== Lipids of dog rectum tissue, negative-ion lipidomics ==

Rectal wall tissue was collected from dogs euthanized for unrelated reasons, the most distal of four sites sampled along the gut. Lipids were measured by reversed-phase (CSH) liquid chromatography with QTOF mass spectrometry in negative ion mode. This mode detects free fatty acids and ceramides strongly, and phosphatidylcholines only weakly.

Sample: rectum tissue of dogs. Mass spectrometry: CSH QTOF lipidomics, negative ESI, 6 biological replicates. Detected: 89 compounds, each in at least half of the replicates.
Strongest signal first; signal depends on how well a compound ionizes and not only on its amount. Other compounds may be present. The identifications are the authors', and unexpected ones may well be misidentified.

- FA 18:0
- FA 18:1
- FA 18:2
- FA 16:0
- FA 20:4
- Cer 34:1;O2
- FA 22:4
- Cer 40:0;O2
- Cer 36:1;O2
- FA 16:1
- Cer 33:1;O2
- Cer 42:1;O2
- Cer 34:0;O2
- PE 34:2
- Cer 42:2
- Cer 34:2;O2
- Cer 38:1
- Cer 40:1;O2
- Cer 41:1;O2
- Cer 44:1;O2
- Cer 42:0;O2
- PC 36:4
- PE 36:3
- PC 36:3
- Cer 42:2;O2
- Cer 32:1;O2
- LPC 16:0
- Cer 43:1;O2
- LPE 16:0
- PC 34:1
- PE 34:1
- LPC 18:1
- PE 44:3
- PC P-36:4 or PC O-36:5
- Cer 39:1;O2
- GlcCer 40:1;O2
- PC P-36:1 or PC O-36:2
- Cer 40:2;O2
- PC 33:1
- PC 34:4
- GlcCer 42:1;O2
- PC O-38:5
- SM 42:2;O2
- SM 36:2;O2
- SM 42:1;O2
- PC P-38:3 or PC O-38:4
- PC P-36:3 or PC O-36:4
- PC 35:2
- GlcCer 42:2
- PC 34:0
- PC 36:5
- SM 40:1;O2
- PC 32:0
- PE O-34:2
- SM 41:1;O2
- PC 34:3
- PC P-34:2 or PC O-34:3
- PC 32:1
- GlcCer 38:1;O2
- GlcCer 41:1;O2
- SM 38:1;O2
- PE O-34:2 or PE P-34:1
- PC 35:4
- SM 34:0
- LPC 16:1
- PE O-38:2
- PC 40:6
- PC P-34:0 or PC O-34:1
- PC O-34:2
- PC 37:4
- PE O-40:4
- PC O-32:0
- LPC 20:1
- PE O-40:7
- SM 32:1;O2
- SM 38:0;O2
- SM 42:2
- PC 32:2
- SM 41:2;O2
- PC P-40:3 or PC O-40:4
- SM 39:1;O2
- PC 37:2
- SM 43:1;O2
- SM 34:2;O2
- PC 35:1
- SM 33:1;O2
- SM 42:0;O2
- LPC 20:3
- PC 33:2

Stearic, oleic, linoleic and palmitic acids lead the list, followed by arachidonic acid and ceramides such as Cer 34:1, Cer 40:0 and Cer 36:1. Phospholipids give comparatively small signals in this mode. Whole tissue was sampled, so luminal contents may contribute.